**Protein content of human iPSC-derived cortical organoids cultured in IDMA medium [1-379 of 6068]**

Cortical brain organoids were grown from human induced pluripotent stem cells and matured for about ten weeks. For the final two weeks they were kept in IDMA medium. Whole organoids were then homogenised and analysed by label-free proteomics.

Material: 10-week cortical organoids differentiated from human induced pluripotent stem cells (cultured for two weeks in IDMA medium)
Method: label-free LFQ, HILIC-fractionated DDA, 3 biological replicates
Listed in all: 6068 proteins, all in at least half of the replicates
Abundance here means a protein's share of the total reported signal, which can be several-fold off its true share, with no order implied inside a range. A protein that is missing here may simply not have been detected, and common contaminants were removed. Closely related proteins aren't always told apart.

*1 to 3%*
gene_name,accession,name
ACTB,P60709,"Actin, cytoplasmic 1"
DPYSL2,Q16555,Dihydropyrimidinase-related protein 2
MAP1B,P46821,Microtubule-associated protein 1B
TUBA1B,P68363,Tubulin alpha-1B chain
TUBB2B,Q9BVA1,Tubulin beta-2B chain

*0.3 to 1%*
gene,protein_id,description
ATP5F1A,P25705,"ATP synthase F(1) complex subunit alpha, mitochondrial"
ATP5F1B,P06576,"ATP synthase F(1) complex subunit beta, mitochondrial"
CFL1,P23528,Cofilin-1
CLTC,Q00610,Clathrin heavy chain 1
CRMP1,Q14194,Dihydropyrimidinase-related protein 1
DCX,O43602,Neuronal migration protein doublecortin
DPYSL3,Q14195,Dihydropyrimidinase-related protein 3
DPYSL5,Q9BPU6,Dihydropyrimidinase-related protein 5
DYNC1H1,Q14204,Cytoplasmic dynein 1 heavy chain 1
EEF1A1/EEF1A1P5,P68104,Elongation factor 1-alpha 1
FASN,P49327,Fatty acid synthase
H2BC9/H2BC18,Q93079,Histone H2B type 1-H
H3-3A/H3-5,P84243,Histone H3.3
H4C1,P62805,Histone H4
HNRNPA2B1,P22626,Heterogeneous nuclear ribonucleoproteins A2/B1
HSP90AB1,P08238,Heat shock protein HSP 90-beta
HSPA8,P11142,Heat shock cognate 71 kDa protein
INA,Q16352,Alpha-internexin
MAP2,P11137,Microtubule-associated protein 2
MDH2,P40926,"Malate dehydrogenase, mitochondrial"
NCAM1,P13591,Neural cell adhesion molecule 1
PKM,P14618,Pyruvate kinase PKM
RPS27A,P62979,Ubiquitin-ribosomal protein eS31 fusion protein
SPTAN1,Q13813,"Spectrin alpha chain, non-erythrocytic 1"
SPTBN1,Q01082,"Spectrin beta chain, non-erythrocytic 1"
TPI1,P60174,Triosephosphate isomerase
TUBA1A,Q71U36,Tubulin alpha-1A chain
TUBB,P07437,Tubulin beta chain
TUBB4B,P68371,Tubulin beta-4B chain
UBA1,P22314,Ubiquitin-like modifier-activating enzyme 1
VCP,P55072,Transitional endoplasmic reticulum ATPase
VIM,P08670,Vimentin
YWHAE,P62258,14-3-3 protein epsilon
YWHAZ,P63104,14-3-3 protein zeta/delta

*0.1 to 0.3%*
gene,protein_id,protein
ACO2,Q99798,"Aconitate hydratase, mitochondrial"
ADD1,P35611,Alpha-adducin
AKR1B1,P15121,Aldo-keto reductase family 1 member B1
ALDOA,P04075,Fructose-bisphosphate aldolase A
ANK2,A0A5F9ZGX3,Ankyrin 2
ARL8A,Q96BM9,ADP-ribosylation factor-like protein 8A
ATP1A1,P05023,Sodium/potassium-transporting ATPase subunit alpha-1
ATP1B1,P05026,Sodium/potassium-transporting ATPase subunit beta-1
BASP1,P80723,Brain acid soluble protein 1
CALR,P27797,Calreticulin
CAMK2B,Q13554,Calcium/calmodulin-dependent protein kinase type II subunit beta
CAMKV,Q8NCB2,CaM kinase-like vesicle-associated protein
CAND1,Q86VP6,Cullin-associated NEDD8-dissociated protein 1
CANX,P27824,Calnexin
CCT2,P78371,T-complex protein 1 subunit beta
CCT3,P49368,T-complex protein 1 subunit gamma
CCT5,P48643,T-complex protein 1 subunit epsilon
CKB,P12277,Creatine kinase B-type
CNTN1,Q12860,Contactin-1
DBN1,Q16643,Drebrin
DCLK1,O15075,Serine/threonine-protein kinase DCLK1
DCTN1,Q14203,Dynactin subunit 1
DHX9,Q08211,ATP-dependent RNA helicase A
DPYSL4,O14531,Dihydropyrimidinase-related protein 4
EEF2,P13639,Elongation factor 2
ENO1,P06733,Alpha-enolase
ENO2,P09104,Gamma-enolase
FABP3,P05413,"Fatty acid-binding protein, heart"
FABP7,O15540,"Fatty acid-binding protein, brain"
FARSB,Q9NSD9,Phenylalanine--tRNA ligase beta subunit
FLNA,P21333,Filamin-A
FSCN1,Q16658,Fascin
GANAB,Q14697,Neutral alpha-glucosidase AB
GDI1,P31150,Rab GDP dissociation inhibitor alpha
GDI2,P50395,Rab GDP dissociation inhibitor beta
GNAI2,P04899,Guanine nucleotide-binding protein G(i) subunit alpha-2
GNAO1,P09471,Guanine nucleotide-binding protein G(o) subunit alpha
GOT1,P17174,"Aspartate aminotransferase, cytoplasmic"
GOT2,P00505,"Aspartate aminotransferase, mitochondrial"
H1-2,P16403,Histone H1.2
H2AC6/H2AC14/H2AC12/…,Q93077,Histone H2A type 1-C
HK1,P19367,Hexokinase-1
HMGB1/HMGB1P1,P09429,High mobility group protein B1
HNRNPA1/HNRNPA1L2,P09651,Heterogeneous nuclear ribonucleoprotein A1
HNRNPA3,P51991,Heterogeneous nuclear ribonucleoprotein A3
HNRNPK,P61978,Heterogeneous nuclear ribonucleoprotein K
HNRNPR,O43390,Heterogeneous nuclear ribonucleoprotein R
HNRNPU,Q00839,Heterogeneous nuclear ribonucleoprotein U
HSP90AA1,P07900,Heat shock protein HSP 90-alpha
HSP90B1,P14625,Endoplasmin
HSPA5,P11021,Endoplasmic reticulum chaperone BiP
HSPD1,P10809,"60 kDa heat shock protein, mitochondrial"
HSPE1,P61604,"10 kDa heat shock protein, mitochondrial"
IDH1,O75874,Isocitrate dehydrogenase [NADP] cytoplasmic
IDH2,P48735,"Isocitrate dehydrogenase [NADP], mitochondrial"
ILF3,Q12906,Interleukin enhancer-binding factor 3
IMMT,Q16891,MICOS complex subunit MIC60
JPT1,Q9UK76,Jupiter microtubule associated homolog 1
KIF5C,O60282,Kinesin heavy chain isoform 5C
LDHB,P07195,L-lactate dehydrogenase B chain
LMNB1,P20700,Lamin-B1
MACF1,Q9UPN3,"Microtubule-actin cross-linking factor 1, isoforms 1/2/3/4/5"
MACROH2A1,O75367,Core histone macro-H2A.1
MAPT,P10636,Microtubule-associated protein tau
MARCKS,P29966,Myristoylated alanine-rich C-kinase substrate
MATR3,A8MXP9,Matrin-3
MYH10,P35580,Myosin-10
MYO5A,Q9Y4I1,Unconventional myosin-Va
NEFM,P07197,Neurofilament medium polypeptide
NME2,P22392,Nucleoside diphosphate kinase B
NPEPPS,P55786,Puromycin-sensitive aminopeptidase
NSF,P46459,Vesicle-fusing ATPase
PAFAH1B1,P43034,Platelet-activating factor acetylhydrolase IB subunit beta
PARP1,P09874,Poly [ADP-ribose] polymerase 1
PDIA3,P30101,Protein disulfide-isomerase A3
PEBP1,P30086,Phosphatidylethanolamine-binding protein 1
PGAM1,P18669,Phosphoglycerate mutase 1
PGD,P52209,"6-phosphogluconate dehydrogenase, decarboxylating"
PGK1,P00558,Phosphoglycerate kinase 1
PHB1,P35232,Prohibitin 1
PHB2,Q99623,Prohibitin-2
PPIA,P62937,Peptidyl-prolyl cis-trans isomerase A
PRDX1,Q06830,Peroxiredoxin-1
PRDX2,P32119,Peroxiredoxin-2
PRDX3,P30048,"Thioredoxin-dependent peroxide reductase, mitochondrial"
PRKACB,P22694,cAMP-dependent protein kinase catalytic subunit beta
PRKAR2B,P31323,cAMP-dependent protein kinase type II-beta regulatory subunit
PRKDC,P78527,DNA-dependent protein kinase catalytic subunit
RPN1,P04843,Dolichyl-diphosphooligosaccharide--protein glycosyltransferase subunit 1
RTN1,Q16799,Reticulon-1
RTN3,O95197,Reticulon-3
RTN4,Q9NQC3,Reticulon-4
SFPQ,P23246,"Splicing factor, proline- and glutamine-rich"
SLC25A5,P05141,ADP/ATP translocase 2
SOD1,P00441,Superoxide dismutase [Cu-Zn]
SRSF1,Q07955,Serine/arginine-rich splicing factor 1
SRSF3,P84103,Serine/arginine-rich splicing factor 3
STMN1,P16949,Stathmin
STMN2,Q93045,Stathmin-2
STXBP1,P61764,Syntaxin-binding protein 1
TCP1,P17987,T-complex protein 1 subunit alpha
TKT,P29401,Transketolase
TNC,P24821,Tenascin
TPM3,P06753,Tropomyosin alpha-3 chain
TUBB4A,P04350,Tubulin beta-4A chain
TUFM,P49411,"Elongation factor Tu, mitochondrial"
UCHL1,P09936,Ubiquitin carboxyl-terminal hydrolase isozyme L1
VDAC1,P21796,Non-selective voltage-gated ion channel VDAC1
VDAC2,P45880,Non-selective voltage-gated ion channel VDAC2
WDR1,O75083,WD repeat-containing protein 1
XRCC5,P13010,X-ray repair cross-complementing protein 5
XRCC6,P12956,X-ray repair cross-complementing protein 6
YWHAG,P61981,14-3-3 protein gamma

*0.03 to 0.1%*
gene,accession,protein_name
AARS1,P49588,"Alanine--tRNA ligase, cytoplasmic"
ACAT2,Q9BWD1,"Acetyl-CoA acetyltransferase, cytosolic"
ACLY,P53396,ATP-citrate synthase
ACTN4,O43707,Alpha-actinin-4
ACTR1A,P61163,Alpha-centractin
ACTR3,P61158,Actin-related protein 3
ADH5,P11766,Alcohol dehydrogenase class-3
AHCY,P23526,Adenosylhomocysteinase
ALDH2,P05091,"Aldehyde dehydrogenase, mitochondrial"
ALDOC,P09972,Fructose-bisphosphate aldolase C
ANP32A,P39687,Acidic leucine-rich nuclear phosphoprotein 32 family member A
ANXA5,P08758,Annexin A5
ANXA6,P08133,Annexin A6
AP2B1,P63010,AP-2 complex subunit beta
APEX1,P27695,DNA repair nuclease/redox regulator APEX1
APMAP,Q9HDC9,Adipocyte plasma membrane-associated protein
ARF1/ARF3,P84077,ADP-ribosylation factor 1
ARHGDIA,P52565,Rho GDP-dissociation inhibitor 1
ATAT1,Q5SQI0,Alpha-tubulin N-acetyltransferase 1
ATP1A3,P13637,Sodium/potassium-transporting ATPase subunit alpha-3
ATP2A2,P16615,Sarcoplasmic/endoplasmic reticulum calcium ATPase 2
ATP5F1C,P36542,"ATP synthase F(1) complex subunit gamma, mitochondrial"
ATP5PD,O75947,"ATP synthase peripheral stalk subunit d, mitochondrial"
ATP5PO,P48047,"ATP synthase peripheral stalk subunit OSCP, mitochondrial"
ATP6V1A,P38606,V-type proton ATPase catalytic subunit A
ATP6V1B2,P21281,"V-type proton ATPase subunit B, brain isoform"
C1QBP,Q07021,"Complement component 1 Q subcomponent-binding protein, mitochondrial"
CACNA2D1,P54289,Voltage-dependent calcium channel subunit alpha-2/delta-1
CACYBP,Q9HB71,Calcyclin-binding protein
CARHSP1,Q9Y2V2,Calcium-regulated heat-stable protein 1
CASK,O14936,Peripheral plasma membrane protein CASK
CCAR2,Q8N163,Cell cycle and apoptosis regulator protein 2
CCT4,P50991,T-complex protein 1 subunit delta
CCT6A,P40227,T-complex protein 1 subunit zeta
CCT7,Q99832,T-complex protein 1 subunit eta
CCT8,P50990,T-complex protein 1 subunit theta
CEP170,Q5SW79,Centrosomal protein of 170 kDa
CKAP4,Q07065,Cytoskeleton-associated protein 4
CKAP5,Q14008,Cytoskeleton-associated protein 5
CLU,P10909,Clusterin
CNDP2,Q96KP4,Cytosolic non-specific dipeptidase
CNRIP1,Q96F85,CB1 cannabinoid receptor-interacting protein 1
CNTFR,P26992,Ciliary neurotrophic factor receptor subunit alpha
COPA,P53621,Coatomer subunit alpha
CRIP2,P52943,Cysteine-rich protein 2
CS,O75390,"Citrate synthase, mitochondrial"
CSE1L,P55060,Exportin-2
CSTB,P04080,Cystatin-B
CTNNB1,P35222,Catenin beta-1
CXADR,P78310,Coxsackievirus and adenovirus receptor
CYB5R3,P00387,NADH-cytochrome b5 reductase 3
CYFIP2,Q96F07,Cytoplasmic FMR1-interacting protein 2
DCTN2,Q13561,Dynactin subunit 2
DDAH1,O94760,"N(G),N(G)-dimethylarginine dimethylaminohydrolase 1"
DDAH2,O95865,Putative hydrolase DDAH2
DDX1,Q92499,ATP-dependent RNA helicase DDX1
DDX17,Q92841,Probable ATP-dependent RNA helicase DDX17
DDX39B,Q13838,Spliceosome RNA helicase DDX39B
DDX3X,O00571,ATP-dependent RNA helicase DDX3X
DDX5,P17844,Probable ATP-dependent RNA helicase DDX5
DNM1L,O00429,Dynamin-1-like protein
DYNC1I2,Q13409,Cytoplasmic dynein 1 intermediate chain 2
DYNC1LI1,Q9Y6G9,Cytoplasmic dynein 1 light intermediate chain 1
EEF1D,P29692,Elongation factor 1-delta
EEF1G,P26641,Elongation factor 1-gamma
EFTUD2,Q15029,116 kDa U5 small nuclear ribonucleoprotein component
EIF4A1,P60842,Eukaryotic initiation factor 4A-I
EIF4A3,P38919,Eukaryotic initiation factor 4A-III
EIF5A/EIF5AL1,P63241,Eukaryotic translation initiation factor 5A-1
EPB41L1,Q9H4G0,Band 4.1-like protein 1
EPB41L3,Q9Y2J2,Band 4.1-like protein 3
FKBP1A,P62942,Peptidyl-prolyl cis-trans isomerase FKBP1A
FTH1,P02794,Ferritin heavy chain
G3BP2,Q9UN86,Ras GTPase-activating protein-binding protein 2
GAP43,P17677,Neuromodulin
GLUD1,P00367,"Glutamate dehydrogenase 1, mitochondrial"
GNAQ,P50148,Guanine nucleotide-binding protein G(q) subunit alpha
GNAS,Q5JWF2,Guanine nucleotide-binding protein G(s) subunit alpha isoforms XLas
GNB1,P62873,Guanine nucleotide-binding protein G(I)/G(S)/G(T) subunit beta-1
GNB2,P62879,Guanine nucleotide-binding protein G(I)/G(S)/G(T) subunit beta-2
GPI,P06744,Glucose-6-phosphate isomerase
GSR,P00390,"Glutathione reductase, mitochondrial"
H1-1,Q02539,Histone H1.1
H1-5,P16401,Histone H1.5
H2AZ2/H2AZ1,Q71UI9,Histone H2A.V
H3-7,Q5TEC6,Histone H3-7
HACD3,Q9P035,Very-long-chain (3R)-3-hydroxyacyl-CoA dehydratase 3
HINT1,P49773,Adenosine 5'-monophosphoramidase HINT1
HMGCS1,Q01581,"Hydroxymethylglutaryl-CoA synthase, cytoplasmic"
HNRNPA0,Q13151,Heterogeneous nuclear ribonucleoprotein A0
HNRNPC,P07910,Heterogeneous nuclear ribonucleoproteins C1/C2
HNRNPD,Q14103,Heterogeneous nuclear ribonucleoprotein D0
HNRNPH1,P31943,Heterogeneous nuclear ribonucleoprotein H
HNRNPL,P14866,Heterogeneous nuclear ribonucleoprotein L
HNRNPM,P52272,Heterogeneous nuclear ribonucleoprotein M
HNRNPUL2,Q1KMD3,Heterogeneous nuclear ribonucleoprotein U-like protein 2
HP1BP3,Q5SSJ5,Heterochromatin protein 1-binding protein 3
HSDL1,Q3SXM5,Inactive hydroxysteroid dehydrogenase-like protein 1
HSP90AB2P,Q58FF8,Putative heat shock protein HSP 90-beta 2
HSPA1B/HSPA1A,P0DMV9,Heat shock 70 kDa protein 1B
HSPA4,P34932,Heat shock 70 kDa protein 4
HSPA6/HSPA7,P17066,Heat shock 70 kDa protein 6
HSPA9,P38646,"Stress-70 protein, mitochondrial"
HSPH1,Q92598,Heat shock protein 105 kDa
HUWE1,Q7Z6Z7,E3 ubiquitin-protein ligase HUWE1
HYOU1,Q9Y4L1,Hypoxia up-regulated protein 1
IGSF3,O75054,Immunoglobulin superfamily member 3
IMPDH2,P12268,Inosine-5'-monophosphate dehydrogenase 2
KHDRBS1,Q07666,"KH domain-containing, RNA-binding, signal transduction-associated protein 1"
KHSRP,Q92945,Far upstream element-binding protein 2
KIF2A,O00139,Kinesin-like protein KIF2A
KLC1,Q07866,Kinesin light chain 1
L1CAM,P32004,Neural cell adhesion molecule L1
LDHA,P00338,L-lactate dehydrogenase A chain
LETM1,O95202,Mitochondrial proton/calcium exchanger protein
LMNB2,Q03252,Lamin-B2
LRP1,Q07954,Prolow-density lipoprotein receptor-related protein 1
LRPPRC,P42704,"Leucine-rich PPR motif-containing protein, mitochondrial"
MACROH2A2,Q9P0M6,Core histone macro-H2A.2
MAP1A,P78559,Microtubule-associated protein 1A
MDH1,P40925,"Malate dehydrogenase, cytoplasmic"
MSN,P26038,Moesin
MTCL3,Q5TF21,Microtubule cross-linking factor 3
MTHFD1,P11586,"C-1-tetrahydrofolate synthase, cytoplasmic"
MYH9,P35579,Myosin-9
MYO18A,Q92614,Unconventional myosin-XVIIIa
NARS1,O43776,"Asparagine--tRNA ligase, cytoplasmic"
NBEA,Q8NFP9,Neurobeachin
NCKAP1,Q9Y2A7,Nck-associated protein 1
NCL,P19338,Nucleolin
NDUFS1,P28331,"NADH-ubiquinone oxidoreductase 75 kDa subunit, mitochondrial"
NEFL,P07196,Neurofilament light polypeptide
NEGR1,Q7Z3B1,Neuronal growth regulator 1
NES,P48681,Nestin
NNT,Q13423,"NAD(P) transhydrogenase, mitochondrial"
NSFL1C,Q9UNZ2,NSFL1 cofactor p47
OGDH,Q02218,2-oxoglutarate dehydrogenase complex component E1
OLA1,Q9NTK5,Obg-like ATPase 1
OPA1,O60313,"Dynamin-like GTPase OPA1, mitochondrial"
OTUB1,Q96FW1,Ubiquitin thioesterase OTUB1
OXCT1,P55809,"Succinyl-CoA:3-ketoacid coenzyme A transferase 1, mitochondrial"
P4HB,P07237,Protein disulfide-isomerase
PABPC1,P11940,Polyadenylate-binding protein 1
PACS1,Q6VY07,Phosphofurin acidic cluster sorting protein 1
PAK2,Q13177,Serine/threonine-protein kinase PAK 2
PARK7,Q99497,Parkinson disease protein 7
PDIA4,P13667,Protein disulfide-isomerase A4
PDIA6,Q15084,Protein disulfide-isomerase A6
PEA15,Q15121,Astrocytic phosphoprotein PEA-15
PFKM,P08237,"ATP-dependent 6-phosphofructokinase, muscle type"
PFKP,Q01813,"ATP-dependent 6-phosphofructokinase, platelet type"
PGM2L1,Q6PCE3,"Glucose 1,6-bisphosphate synthase"
PGRMC1,O00264,Membrane-associated progesterone receptor component 1
PLEC,Q15149,Plectin
PLXNA1,Q9UIW2,Plexin-A1
PPA1,Q15181,Inorganic pyrophosphatase
PPP2R1A,P30153,Serine/threonine-protein phosphatase 2A 65 kDa regulatory subunit A alpha isoform
PRDX5,P30044,"Peroxiredoxin-5, mitochondrial"
PRDX6,P30041,Peroxiredoxin-6
PRPF8,Q6P2Q9,Pre-mRNA-processing-splicing factor 8
PSIP1,O75475,PC4 and SFRS1-interacting protein
PSMA7,O14818,Proteasome subunit alpha type-7
PSMC4,P43686,26S proteasome regulatory subunit 6B
PSMD1,Q99460,26S proteasome non-ATPase regulatory subunit 1
PSMD11,O00231,26S proteasome non-ATPase regulatory subunit 11
PSMD2,Q13200,26S proteasome non-ATPase regulatory subunit 2
PYGB,P11216,"Glycogen phosphorylase, brain form"
RAB11B,Q15907,Ras-related protein Rab-11B
RAB1A,P62820,Ras-related protein Rab-1A
RAB2A,P61019,Ras-related protein Rab-2A
RAB6A,P20340,Ras-related protein Rab-6A
RAB7A,P51149,Ras-related protein Rab-7a
RAN,P62826,GTP-binding nuclear protein Ran
RBBP4,Q09028,Histone-binding protein RBBP4
RBMX,P38159,"RNA-binding motif protein, X chromosome"
RPL13,P26373,Large ribosomal subunit protein eL13
RPL3,P39023,Large ribosomal subunit protein uL3
RPL4,P36578,Large ribosomal subunit protein uL4
RPL6,Q02878,Large ribosomal subunit protein eL6
RPLP0,P05388,Large ribosomal subunit protein uL10
RPN2,P04844,Dolichyl-diphosphooligosaccharide--protein glycosyltransferase subunit 2
RPS13,P62277,Small ribosomal subunit protein uS15
RPS3,P23396,Small ribosomal subunit protein uS3
RPS4X/RPS4Y2,P62701,"Small ribosomal subunit protein eS4, X isoform"
RPS9,P46781,Small ribosomal subunit protein uS4
SCRN1,Q12765,Secernin-1
SDHA,P31040,"Succinate dehydrogenase [ubiquinone] flavoprotein subunit, mitochondrial"
SEPTIN3,Q9UH03,Neuronal-specific septin-3
SEPTIN5,Q99719,Septin-5
SEPTIN7,Q16181,Septin-7
SERBP1,Q8NC51,SERPINE1 mRNA-binding protein 1
SET,Q01105,Protein SET
SF3B1,O75533,Splicing factor 3B subunit 1
SFXN3,Q9BWM7,Sideroflexin-3
SHTN1,A0MZ66,Shootin-1
SLC3A2,P08195,Amino acid transporter heavy chain SLC3A2
SMS,P52788,Spermine synthase
SNCA,P37840,Alpha-synuclein
SNRNP200,O75643,U5 small nuclear ribonucleoprotein 200 kDa helicase
SPTBN2,O15020,"Spectrin beta chain, non-erythrocytic 2"
STIP1,P31948,Stress-induced-phosphoprotein 1
SUB1,P53999,Activated RNA polymerase II transcriptional coactivator p15
SYN1,P17600,Synapsin-1
SYNCRIP,O60506,Heterogeneous nuclear ribonucleoprotein Q
TBCB,Q99426,Tubulin-folding cofactor B
TNR,Q92752,Tenascin-R
TOP2B,Q02880,DNA topoisomerase 2-beta
TRIM2,Q9C040,Tripartite motif-containing protein 2
TRIM28,Q13263,Transcription intermediary factor 1-beta
TRIO,O75962,Triple functional domain protein
TTLL12,Q14166,Tubulin--tyrosine ligase-like protein 12
TUBB6,Q9BUF5,Tubulin beta-6 chain
TXN,P10599,Thioredoxin
UBE2N/UBE2NL,P61088,Ubiquitin-conjugating enzyme E2 N
UBR4,Q5T4S7,E3 ubiquitin-protein ligase UBR4
UGP2,Q16851,UTP--glucose-1-phosphate uridylyltransferase
UQCRC1,P31930,"Cytochrome b-c1 complex subunit 1, mitochondrial"
UQCRFS1/UQCRFS1P1,P47985,"Cytochrome b-c1 complex subunit Rieske, mitochondrial"
USP5,P45974,Ubiquitin carboxyl-terminal hydrolase 5
USP7,Q93009,Ubiquitin carboxyl-terminal hydrolase 7
USP9X,Q93008,Ubiquitin carboxyl-terminal hydrolase 9X
VAT1,Q99536,Synaptic vesicle membrane protein VAT-1 homolog
VCAN,P13611,Versican core protein
VPS35,Q96QK1,Vacuolar protein sorting-associated protein 35
YBX1,P67809,Y-box-binding protein 1
YWHAB,P31946,14-3-3 protein beta/alpha
YWHAH,Q04917,14-3-3 protein eta

Neuronal microtubule and axon-growth proteins dominate the top of the list. These include beta-tubulin 2B, MAP1B, MAP2, tau, doublecortin, alpha-internexin and several collapsin response mediator proteins (DPYSL2, DPYSL3, DPYSL5, CRMP1), a pattern typical of young, growing neurons. Vimentin is also prominent, consistent with progenitor or glial cells being present alongside the neurons.